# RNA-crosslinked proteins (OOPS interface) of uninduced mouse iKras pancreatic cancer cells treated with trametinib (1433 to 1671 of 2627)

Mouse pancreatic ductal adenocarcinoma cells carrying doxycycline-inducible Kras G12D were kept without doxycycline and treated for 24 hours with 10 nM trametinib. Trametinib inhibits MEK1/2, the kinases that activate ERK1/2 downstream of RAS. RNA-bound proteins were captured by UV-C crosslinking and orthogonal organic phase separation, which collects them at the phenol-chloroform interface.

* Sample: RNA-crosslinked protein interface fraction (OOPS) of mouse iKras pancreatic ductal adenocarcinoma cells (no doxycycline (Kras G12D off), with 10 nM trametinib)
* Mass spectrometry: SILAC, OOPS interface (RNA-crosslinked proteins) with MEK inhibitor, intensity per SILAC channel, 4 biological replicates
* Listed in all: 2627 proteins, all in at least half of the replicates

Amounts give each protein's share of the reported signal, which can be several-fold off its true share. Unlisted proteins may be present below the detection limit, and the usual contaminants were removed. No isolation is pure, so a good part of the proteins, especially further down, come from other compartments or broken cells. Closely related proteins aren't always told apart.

| symbol | protein | share (ppm) | found in |
| --- | --- | --- | --- |
| Smc1a | Structural maintenance of chromosomes protein 1A | 29 | 3/4 |
| Suclg1 | Succinate--CoA ligase [ADP/GDP-forming] subunit alpha, mitochondrial | 29 | 3/4 |
| Nisch | Nischarin | 29 | 4/4 |
| Snx3 | Sorting nexin-3 | 28 | 4/4 |
| Ddx20 | Probable ATP-dependent RNA helicase DDX20 | 28 | 3/4 |
| Zmynd8 | Zinc finger, MYND-type containing 8 | 28 | 4/4 |
| Plod3 | Multifunctional procollagen lysine hydroxylase and glycosyltransferase LH3 | 28 | 4/4 |
| Sugp1 | SURP and G-patch domain-containing protein 1 | 28 | 4/4 |
| App | Amyloid-beta precursor protein | 28 | 3/4 |
| Mmp14 | Matrix metalloproteinase-14 | 28 | 3/4 |
| Hdac7 | Histone deacetylase 7 | 28 | 2/4 |
| Mthfd1l | Monofunctional C1-tetrahydrofolate synthase, mitochondrial | 28 | 4/4 |
| Osbp | Oxysterol-binding protein 1 | 28 | 3/4 |
| Erc1 | ELKS/Rab6-interacting/CAST family member 1 | 28 | 4/4 |
| Pdha1 | Pyruvate dehydrogenase E1 component subunit alpha, somatic form, mitochondrial | 28 | 4/4 |
| Smarca4 | SWI/SNF-related matrix-associated actin-dependent regulator of chromatin subfamily A member 4 | 28 | 3/4 |
| Abcf3 | ATP-binding cassette sub-family F member 3 | 28 | 4/4 |
| Copb1 | Coatomer subunit beta | 28 | 3/4 |
| Notch2 | Neurogenic locus notch homolog protein 2 | 28 | 4/4 |
| Akap13 | A-kinase anchor protein 13 | 28 | 4/4 |
| Golgb1 | Golgin B1 | 28 | 4/4 |
| Ubqln4 | Ubiquilin-4 | 27 | 4/4 |
| Enah | Protein enabled homolog | 27 | 3/4 |
| Kif2a | Kinesin-like protein KIF2A | 27 | 4/4 |
| Hexa | Beta-hexosaminidase subunit alpha | 27 | 4/4 |
| Enpp5 | Ectonucleotide pyrophosphatase/phosphodiesterase family member 5 | 27 | 4/4 |
| Ctbp1 | C-terminal-binding protein 1 | 27 | 4/4 |
| Dpp7 | Dipeptidyl peptidase 2 | 27 | 4/4 |
| Map3k20 | Mitogen-activated protein kinase kinase kinase 20 | 27 | 4/4 |
| Dut | Deoxyuridine 5'-triphosphate nucleotidohydrolase | 27 | 3/4 |
| Tollip | Toll-interacting protein | 27 | 4/4 |
| Mthfd1 | C-1-tetrahydrofolate synthase, cytoplasmic | 27 | 4/4 |
| Ube2n | Ubiquitin-conjugating enzyme E2 N | 27 | 3/4 |
| Serpinb6b | NK13 | 26 | 3/4 |
| Mapk3 | Mitogen-activated protein kinase 3 | 26 | 3/4 |
| Srp54 | Signal recognition particle subunit SRP54 | 26 | 3/4 |
| H3-3a/H3-5 | Histone H3.3 | 26 | 4/4 |
| Tgfb2 | Transforming growth factor beta-2 proprotein | 26 | 4/4 |
| Actr2 | Actin-related protein 2 | 26 | 4/4 |
| Sfswap | Splicing factor, suppressor of white-apricot homolog | 26 | 3/4 |
| Thumpd3 | tRNA (guanine(6)-N(2))-methyltransferase THUMP3 | 26 | 4/4 |
| Csnk1d | Casein kinase I isoform delta | 26 | 4/4 |
| Mlph | Melanophilin | 26 | 3/4 |
| Rad23b | UV excision repair protein RAD23 homolog B | 26 | 4/4 |
| Atp6v1g1 | V-type proton ATPase subunit G 1 | 26 | 4/4 |
| Baz1a | Bromodomain adjacent to zinc finger domain protein 1A | 26 | 3/4 |
| Uso1 | General vesicular transport factor p115 | 26 | 4/4 |
| Nup43 | Nucleoporin Nup43 | 26 | 4/4 |
| Stim1 | Stromal interaction molecule 1 | 26 | 4/4 |
| Ddrgk1 | DDRGK domain-containing protein 1 | 26 | 3/4 |
| Ddx50 | ATP-dependent RNA helicase DDX50 | 26 | 3/4 |
| Smc2 | Structural maintenance of chromosomes protein 2 | 26 | 3/4 |
| Fkbp2 | Peptidyl-prolyl cis-trans isomerase FKBP2 | 26 | 3/4 |
| Gpatch1 | G patch domain-containing protein 1 | 25 | 4/4 |
| Capns1 | Calpain small subunit 1 | 25 | 4/4 |
| Gfm1 | Elongation factor G, mitochondrial | 25 | 3/4 |
| Ctbp2 | C-terminal-binding protein 2 | 25 | 4/4 |
| Slc25a4 | ADP/ATP translocase 1 | 25 | 3/4 |
| Arhgef1 | Rho guanine nucleotide exchange factor 1 | 25 | 4/4 |
| Arcn1 | Coatomer subunit delta | 25 | 4/4 |
| Aprt | Adenine phosphoribosyltransferase | 25 | 4/4 |
| Chtop | Chromatin target of PRMT1 protein | 25 | 3/4 |
| Heatr3 | HEAT repeat-containing protein 3 | 25 | 4/4 |
| P4ha1 | Prolyl 4-hydroxylase subunit alpha-1 | 25 | 4/4 |
| Eno3 | Beta-enolase | 25 | 4/4 |
| Ciao1 | Probable cytosolic iron-sulfur protein assembly protein CIAO1 | 25 | 3/4 |
| Ide | Insulin-degrading enzyme | 25 | 4/4 |
| Ddx31 | ATP-dependent DNA helicase DDX31 | 25 | 3/4 |
| Ncoa4 | Nuclear receptor coactivator 4 | 25 | 3/4 |
| Pak2 | Serine/threonine-protein kinase PAK 2 | 25 | 4/4 |
| Jpt2 | Jupiter microtubule associated homolog 2 | 25 | 4/4 |
| Src | Proto-oncogene tyrosine-protein kinase Src | 25 | 4/4 |
| Apobec3 | DNA dC->dU-editing enzyme APOBEC-3 | 24 | 3/4 |
| Habp4 | Intracellular hyaluronan-binding protein 4 | 24 | 4/4 |
| Psma4 | Proteasome subunit alpha type-4 | 24 | 4/4 |
| Ncor1 | Nuclear receptor corepressor 1 | 24 | 4/4 |
| Tigar | Fructose-2,6-bisphosphatase TIGAR | 24 | 4/4 |
| Lnpep | Leucyl-cystinyl aminopeptidase | 24 | 3/4 |
| Mrpl24 | Large ribosomal subunit protein uL24m | 24 | 4/4 |
| Shc1 | SHC-transforming protein 1 | 24 | 4/4 |
| Kpna3 | Importin subunit alpha-4 | 24 | 4/4 |
| Dpf2 | Zinc finger protein ubi-d4 | 24 | 4/4 |
| Cox6b1 | Cytochrome c oxidase subunit 6B1 | 24 | 4/4 |
| Srm | Spermidine synthase | 24 | 4/4 |
| Mcm5 | DNA replication licensing factor MCM5 | 24 | 3/4 |
| Cops2 | COP9 signalosome complex subunit 2 | 24 | 3/4 |
| Coro1b | Coronin-1B | 24 | 4/4 |
| Ptk7 | Inactive tyrosine-protein kinase 7 | 24 | 3/4 |
| Uba2 | SUMO-activating enzyme subunit 2 | 24 | 4/4 |
| Bclaf3 | BCLAF1 and THRAP3 family member 3 | 24 | 4/4 |
| Saal1 | Protein SAAL1 | 24 | 4/4 |
| Ablim1 | Actin-binding LIM protein 1 | 23 | 3/4 |
| Dync1li1 | Cytoplasmic dynein 1 light intermediate chain 1 | 23 | 4/4 |
| Sec16a | Protein transport protein Sec16A | 23 | 3/4 |
| Smad3/Smad9 | Mothers against decapentaplegic homolog 3 | 23 | 4/4 |
| Ppp2r5d | Serine/threonine-protein phosphatase 2A 56 kDa regulatory subunit | 23 | 4/4 |
| Rock2 | Rho-associated protein kinase 2 | 23 | 4/4 |
| Cpsf1 | Cleavage and polyadenylation specificity factor subunit 1 | 23 | 3/4 |
| Fkbp1a | Peptidyl-prolyl cis-trans isomerase FKBP1A | 23 | 4/4 |
| Smarcc2 | SWI/SNF complex subunit SMARCC2 | 23 | 4/4 |
| Arid1a | AT-rich interactive domain-containing protein 1A | 23 | 4/4 |
| Tcp1 | T-complex protein 1 subunit alpha | 23 | 4/4 |
| Ptk2 | Focal adhesion kinase 1 | 23 | 3/4 |
| Ptrh2 | Peptidyl-tRNA hydrolase 2, mitochondrial | 23 | 4/4 |
| Stmn1 | Stathmin | 22 | 4/4 |
| Cdk11b | Cyclin-dependent kinase 11B | 22 | 4/4 |
| Rsu1 | Ras suppressor protein 1 | 22 | 4/4 |
| Acot7 | Cytosolic acyl coenzyme A thioester hydrolase | 22 | 3/4 |
| Nosip | Nitric oxide synthase-interacting protein | 22 | 4/4 |
| Tmem106b | Transmembrane protein 106B | 22 | 3/4 |
| Neu1 | Sialidase-1 | 22 | 4/4 |
| Nde1/Ndel1 | Nuclear distribution protein nudE homolog 1 | 22 | 4/4 |
| Cep128 | Centrosomal protein of 128 kDa | 22 | 4/4 |
| Dlat | Dihydrolipoyllysine-residue acetyltransferase component of pyruvate dehydrogenase complex, mitochondrial | 22 | 4/4 |
| Cstf2t | Cleavage stimulation factor subunit 2 tau variant | 22 | 4/4 |
| Ddx52 | Probable ATP-dependent RNA helicase DDX52 | 22 | 3/4 |
| Me2 | NAD-dependent malic enzyme, mitochondrial | 22 | 4/4 |
| Ptrh1 | Probable peptidyl-tRNA hydrolase | 22 | 4/4 |
| Jmjd6 | Bifunctional arginine demethylase and lysyl-hydroxylase JMJD6 | 22 | 3/4 |
| Carm1 | Histone-arginine methyltransferase CARM1 | 22 | 3/4 |
| Spr | Sepiapterin reductase | 22 | 4/4 |
| Zc3h18 | Zinc finger CCCH domain-containing protein 18 | 22 | 4/4 |
| Acsl3 | Fatty acid CoA ligase Acsl3 | 22 | 4/4 |
| Acaa2 | 3-ketoacyl-CoA thiolase, mitochondrial | 22 | 3/4 |
| Upf2 | Regulator of nonsense transcripts 2 | 22 | 3/4 |
| Alpl | Alkaline phosphatase, tissue-nonspecific isozyme | 22 | 4/4 |
| Snap23 | Synaptosomal-associated protein 23 | 22 | 4/4 |
| Sympk | Symplekin | 22 | 4/4 |
| Atp1b3 | Sodium/potassium-transporting ATPase subunit beta-3 | 22 | 3/4 |
| Ttc1 | Tetratricopeptide repeat protein 1 | 22 | 4/4 |
| Psat1 | Phosphoserine aminotransferase | 22 | 4/4 |
| Rras2 | Ras-related protein R-Ras2 | 22 | 3/4 |
| Tax1bp1 | Tax1-binding protein 1 homolog | 21 | 4/4 |
| Plbd2 | Putative phospholipase B-like 2 | 21 | 4/4 |
| Ngdn | Neuroguidin | 21 | 4/4 |
| Loxl2 | Lysyl oxidase homolog 2 | 21 | 3/4 |
| Nfkb2 | Nuclear factor NF-kappa-B p100 subunit | 21 | 4/4 |
| Vil1 | Villin-1 | 21 | 4/4 |
| Nedd8 | Ubiquitin-like protein NEDD8 | 21 | 4/4 |
| Mrpl40 | Large ribosomal subunit protein mL40 | 21 | 3/4 |
| Cstf1 | Cleavage stimulation factor subunit 1 | 21 | 3/4 |
| Mars2 | Methionine--tRNA ligase, mitochondrial | 21 | 3/4 |
| Nup107 | Nuclear pore complex protein Nup107 | 21 | 4/4 |
| Gga2 | ADP-ribosylation factor-binding protein GGA2 | 21 | 4/4 |
| Ppib | Peptidyl-prolyl cis-trans isomerase B | 21 | 4/4 |
| Fbxo6 | F-box only protein 6 | 21 | 4/4 |
| Napg | Gamma-soluble NSF attachment protein | 21 | 4/4 |
| Oasl1 | 2'-5'-oligoadenylate synthase-like protein 1 | 21 | 4/4 |
| Hadhb | Trifunctional enzyme subunit beta, mitochondrial | 21 | 3/4 |
| Vrk1 | Serine/threonine-protein kinase VRK1 | 21 | 4/4 |
| Epn3 | Epsin-3 | 21 | 4/4 |
| Cp | Ceruloplasmin | 21 | 3/4 |
| Golga3 | Golgin subfamily A member 3 | 21 | 2/4 |
| Golga2 | Golgin subfamily A member 2 | 21 | 4/4 |
| Usp7 | Ubiquitin carboxyl-terminal hydrolase 7 | 21 | 4/4 |
| Psma6 | Proteasome subunit alpha type-6 | 21 | 4/4 |
| Bub3 | Mitotic checkpoint protein BUB3 | 21 | 3/4 |
| Nucb2 | Nucleobindin-2 | 21 | 3/4 |
| Cdk12 | Cyclin-dependent kinase 12 | 21 | 4/4 |
| Pym1 | Partner of Y14 and mago | 21 | 4/4 |
| Aldh18a1 | Delta-1-pyrroline-5-carboxylate synthase | 20 | 3/4 |
| Prc1 | Protein regulator of cytokinesis 1 | 20 | 4/4 |
| Ciapin1 | Anamorsin | 20 | 3/4 |
| Gsdmd | Gasdermin-D | 20 | 4/4 |
| C1qbp | Complement component 1 Q subcomponent-binding protein, mitochondrial | 20 | 4/4 |
| Ramac | RNA guanine-N7 methyltransferase activating subunit | 20 | 4/4 |
| Ogfr | Opioid growth factor receptor | 20 | 4/4 |
| Arfgap2 | ADP-ribosylation factor GTPase-activating protein 2 | 20 | 3/4 |
| Map4k4 | Mitogen-activated protein kinase kinase kinase kinase 4 | 20 | 4/4 |
| Ppt1 | Palmitoyl-protein thioesterase 1 | 20 | 4/4 |
| Ascc3 | Activating signal cointegrator 1 complex subunit 3 | 20 | 3/4 |
| Snx1 | Sorting nexin-1 | 20 | 3/4 |
| Cdkn2b | Cyclin-dependent kinase 4 inhibitor B | 20 | 4/4 |
| Arhgap12 | Rho GTPase-activating protein 12 | 20 | 3/4 |
| Mab21l4 | Protein mab-21-like 4 | 20 | 4/4 |
| Pde4dip | Myomegalin | 20 | 4/4 |
| Pkn2 | Serine/threonine-protein kinase N2 | 20 | 4/4 |
| Napa | Alpha-soluble NSF attachment protein | 20 | 4/4 |
| Carhsp1 | Calcium-regulated heat stable protein 1 | 20 | 3/4 |
| Naa25 | N-alpha-acetyltransferase 25, NatB auxiliary subunit | 20 | 3/4 |
| Tut1 | Speckle targeted PIP5K1A-regulated poly(A) polymerase | 20 | 4/4 |
| Shroom2 | Protein Shroom2 | 20 | 4/4 |
| Tspan8 | Tetraspanin-8 | 20 | 3/4 |
| Il6st | Interleukin-6 receptor subunit beta | 20 | 4/4 |
| Mdn1 | Midasin | 19 | 3/4 |
| Wtip | Wilms tumor protein 1-interacting protein | 19 | 4/4 |
| Pck2 | Phosphoenolpyruvate carboxykinase [GTP], mitochondrial | 19 | 4/4 |
| Champ1 | Chromosome alignment-maintaining phosphoprotein 1 | 19 | 4/4 |
| Sugt1 | Protein SGT1 homolog | 19 | 4/4 |
| Srbd1 | S1 RNA-binding domain-containing protein 1 | 19 | 3/4 |
| Ddx47 | Probable ATP-dependent RNA helicase DDX47 | 19 | 3/4 |
| Slk | STE20-like serine/threonine-protein kinase | 19 | 4/4 |
| Arvcf | Splicing regulator ARVCF | 19 | 4/4 |
| Camk1d | Calcium/calmodulin-dependent protein kinase type 1D | 19 | 4/4 |
| Ppp2r1b | Serine/threonine-protein phosphatase 2A 65 kDa regulatory subunit A beta isoform | 19 | 4/4 |
| Aco1 | Cytoplasmic aconitate hydratase | 19 | 3/4 |
| Pgrmc2 | Membrane-associated progesterone receptor component 2 | 19 | 4/4 |
| Suclg2 | Succinate--CoA ligase [GDP-forming] subunit beta, mitochondrial | 19 | 4/4 |
| Parg | Poly(ADP-ribose) glycohydrolase | 19 | 3/4 |
| Cep170 | Centrosomal protein of 170 kDa | 19 | 4/4 |
| Ryr1 | Ryanodine receptor 1 | 19 | 3/4 |
| Nob1 | RNA-binding protein NOB1 | 19 | 3/4 |
| Rac1 | Ras-related C3 botulinum toxin substrate 1 | 19 | 4/4 |
| Pml | Protein PML | 19 | 4/4 |
| H1-2 | Histone H1.2 | 19 | 3/4 |
| Mcc | Mutated in colorectal cancers | 19 | 4/4 |
| Dnm1l | Dynamin-1-like protein | 18 | 4/4 |
| Pafah1b1 | Platelet-activating factor acetylhydrolase IB subunit beta | 18 | 4/4 |
| Nop53 | Ribosome biogenesis protein NOP53 | 18 | 3/4 |
| Adrm1 | Proteasomal ubiquitin receptor ADRM1 | 18 | 3/4 |
| Znf106 | Zinc finger protein 106 | 18 | 3/4 |
| Plxna1 | Plexin-A1 | 18 | 3/4 |
| Timm13 | Mitochondrial import inner membrane translocase subunit Tim13 | 18 | 4/4 |
| Kras | GTPase KRas | 18 | 3/4 |
| Mcat | Malonyl-CoA-acyl carrier protein transacylase, mitochondrial | 18 | 4/4 |
| Wdr36 | WD repeat domain 36 | 18 | 3/4 |
| Psmd11 | 26S proteasome non-ATPase regulatory subunit 11 | 18 | 3/4 |
| Ahdc1 | Transcription factor Gibbin | 18 | 4/4 |
| Tubgcp2 | Gamma-tubulin complex component 2 | 18 | 3/4 |
| Idi1 | Isopentenyl-diphosphate Delta-isomerase 1 | 18 | 4/4 |
| Strbp | Spermatid perinuclear RNA-binding protein | 18 | 3/4 |
| Prps1/Prps2 | Ribose-phosphate pyrophosphokinase 1 | 18 | 3/4 |
| Birc6 | Dual E2 ubiquitin-conjugating enzyme/E3 ubiquitin-protein ligase BIRC6 | 18 | 3/4 |
| Mrpl45 | Large ribosomal subunit protein mL45 | 18 | 3/4 |
| Mindy1 | Ubiquitin carboxyl-terminal hydrolase MINDY-1 | 18 | 4/4 |
| Casp6 | Caspase-6 | 18 | 4/4 |
| Srgap2 | SLIT-ROBO Rho GTPase-activating protein 2 | 18 | 3/4 |
| Acsl5 | Long-chain-fatty-acid--CoA ligase 5 | 18 | 3/4 |
| Huwe1 | E3 ubiquitin-protein ligase HUWE1 | 18 | 4/4 |
| Cldn18 | Claudin-18 | 18 | 4/4 |
| Ufc1 | Ubiquitin-fold modifier-conjugating enzyme 1 | 18 | 4/4 |
| Drg2 | Developmentally-regulated GTP-binding protein 2 | 18 | 4/4 |
| Gna13 | Guanine nucleotide-binding protein subunit alpha-13 | 17 | 3/4 |
| Brd3 | Bromodomain-containing protein 3 | 17 | 3/4 |
| R3hcc1l | Coiled-coil domain-containing protein R3HCC1L | 17 | 4/4 |
| Arhgef7 | Rho guanine nucleotide exchange factor 7 | 17 | 4/4 |
| Secisbp2l | Selenocysteine insertion sequence-binding protein 2-like | 17 | 4/4 |
| Dlst | Dihydrolipoyllysine-residue succinyltransferase component of 2-oxoglutarate dehydrogenase complex, mitochondrial | 17 | 4/4 |
| Lman2 | Vesicular integral-membrane protein VIP36 | 17 | 4/4 |